== atpF – ATP synthase subunit b, chloroplastic in Arabidopsis thaliana ==

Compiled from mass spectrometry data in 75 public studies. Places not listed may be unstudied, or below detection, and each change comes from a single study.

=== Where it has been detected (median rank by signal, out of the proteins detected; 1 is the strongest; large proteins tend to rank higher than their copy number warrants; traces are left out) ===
- seedling (Arabidopsis thaliana with Actinacidiphila bryophytorum); no. 86 of 2400 (1 study)
- seedling (Arabidopsis thaliana with Actinacidiphila cocklensis); no. 93 of 2400 (1 study)
- leaf; no. 96 of 2300 (16 studies, middle half 72 to 160)
- rosette; no. 100 of 2700 (4 studies, 64 to 120)
- shoot; no. 160 of 4100 (6 studies, 110 to 960)
- whole plant; no. 200 of 4600 (5 studies, 56 to 1300)
- seedling; no. 260 of 3500 (18 studies, middle half 100 to 470)
- leaf epidermis; no. 320 of 3700 (1 study)
- leaf epidermis (Arabidopsis thaliana with Fusarium graminearum); no. 450 of 3600 (1 study)
- mature pollen; no. 1000 of 3700 (1 study)
- seed; no. 2300 of 7800 (1 study)
- cultured cells; no. 1400 of 2800 (1 study)
- cell suspension culture; no. 1900 of 4800 (1 study)
- dry seed; no. 1600 of 2800 (1 study)

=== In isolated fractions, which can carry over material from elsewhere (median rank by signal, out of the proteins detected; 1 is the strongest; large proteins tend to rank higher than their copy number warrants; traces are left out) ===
- leaf, thylakoid membranes; no. 28 of 1100 (3 studies, 18 to 29)
- chloroplasts; no. 40 of 2000 (2 studies, 35 to 45)
- shoot, thylakoids; no. 46 of 2600 (1 study)
- leaf, chloroplasts; no. 51 of 1400 (1 study)
- thylakoid, stroma lamellae; no. 29 of 410 (1 study)
- leaf, plasmodesmata; no. 18 of 150 (1 study)
- leaf, soluble fraction; no. 72 of 2000 (2 studies, 29 to 120)
- leaf, thylakoid BN-PAGE band 1; no. 46 of 460 (1 study)
- leaf, thylakoid BN-PAGE band 2; no. 51 of 440 (1 study)
- leaf, thylakoid BN-PAGE band 3; no. 49 of 380 (1 study)
- thylakoid, grana; no. 40 of 240 (1 study)
- leaf, membranes; no. 130 of 2000 (2 studies, 22 to 230)
- leaf, cell wall; no. 190 of 2300 (1 study)
- inflorescence, nuclei-enriched extract; no. 290 of 3200 (1 study)
- root, plasma membrane; no. 410 of 4800 (1 study)
- seed, polysomes; no. 980 of 6400 (1 study)

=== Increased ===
- dry seeds of Arabidopsis thaliana | YFP-AFP2 overexpression vs dwa1 dwa2 double mutant, both in dwa1 dwa2 background | 4.8-fold (n=3)
- whole seedlings of Arabidopsis thaliana Col-0 grown 3 days in the dark | 24 h white light vs 0 h (etiolated) | 2.4-fold (n=3)
- whole seedlings of Arabidopsis thaliana Col-0 grown 3 days in the dark | 48 h white light vs 0 h (etiolated) | 8.4-fold (n=3)
- whole seedlings of Arabidopsis thaliana Col-0 grown 3 days in the dark | 72 h white light vs 0 h (etiolated) | 20-fold (n=3)
- whole seedlings of Arabidopsis thaliana Col-0 grown 3 days in the dark | 96 h white light vs 0 h (etiolated) | 21-fold (n=3)
- Arabidopsis thaliana cell suspension cultures | light-grown vs dark-grown | 3.3-fold (n=4)

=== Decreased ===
- seedlings of Arabidopsis thaliana Col-0 | gun1-101 clpc1 double mutant (20 days) vs wild type (11 days) | 3.4-fold (n=3)
- 3-day-old Arabidopsis thaliana seedlings | bpg2-2 mutant vs wild type | 2.4-fold (n=3)
- 3-day-old Arabidopsis thaliana seedlings | bpg2 mutant with heterozygous uS10c deletion vs wild type | 9.2-fold (n=3)
- seedlings of Arabidopsis thaliana Col-0 | 150 mM NaCl for 2 days vs untreated, in Col-0 | 3.1-fold (n=3)
- 6-day-old Arabidopsis thaliana Col-0 seedlings | lincomycin vs untreated, in Col-0 | 73-fold (n=3)
- 6-day-old Arabidopsis thaliana gun1-102 mutant seedlings | lincomycin vs untreated, in gun1-102 mutant | 120-fold (n=3)
- whole Arabidopsis thaliana plants | var1-1 mutant vs wild type, under cold stress at 12 °C | 32-fold (n=3)
- shoots of 14-day-old Arabidopsis thaliana seedlings grown on MS Gelzan plates | proUBQ10::sfGFP-MfnG (OMY-producing) vs wild type | 1.6-fold (n=3)
- Arabidopsis thaliana Col-0 plants | nitrogen starvation vs control with nitrogen | 3.1-fold (n=4)
- Arabidopsis thaliana plants | nitrogen starvation vs control with nitrogen, in atg5 knockout | 4.9-fold (n=4)
- Arabidopsis thaliana plants | carbon starvation vs control with carbon, in atg7 knockout | 1.9-fold (n=4)
- Arabidopsis thaliana plants | nitrogen starvation vs control with nitrogen, in atg7 knockout | 6.7-fold (n=4); this study has 2 more such comparisons

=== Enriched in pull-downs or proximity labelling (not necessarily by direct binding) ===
- GFP-trap pull-downs from rosette leaves of Arabidopsis thaliana 6 h after Pf0-1 avrRps4 infiltration | YFP-PAD4 pull-down vs YFP alone | 4.6-fold (n=4)
- GFP-trap pull-downs from rosette leaves of Arabidopsis thaliana 6 h after Pf0-1 avrRps4 infiltration | SAG101-YFP pull-down vs YFP alone | 4.6-fold (n=4)
- anti-GFP pull-downs from 4-day-old Arabidopsis thaliana seedlings | TPLATE-GFP pull-down vs Col-0 control | 6.1-fold (n=3)
- anti-GFP pull-downs from 4-day-old Arabidopsis thaliana seedlings | TPLATE-SWM-GFP pull-down vs Col-0 control | 14-fold (n=3)
- streptavidin pull-downs of biotinylated proteins from 4-day-old Arabidopsis thaliana seedlings | PNET1-TurboID pull-down vs wild type | 4.9-fold (n=2)
- anti-GFP pull-downs from three-week-old Arabidopsis thaliana plants | SWP73B-YFP pull-down vs YFP-only control | 2.3-fold (n=6)
- streptavidin pull-downs of biotinylated proteins from Arabidopsis thaliana seedlings expressing TurboID | ERC1-TurboID pull-down vs TurboID alone | quantified only in ERC1-TurboID (n=3)
- anti-GFP pull-downs from 3-week-old Arabidopsis thaliana plants | AtMC3-GFP pull-down vs wild-type (no GFP) pull-down, both well-watered | 4.4-fold (n=4)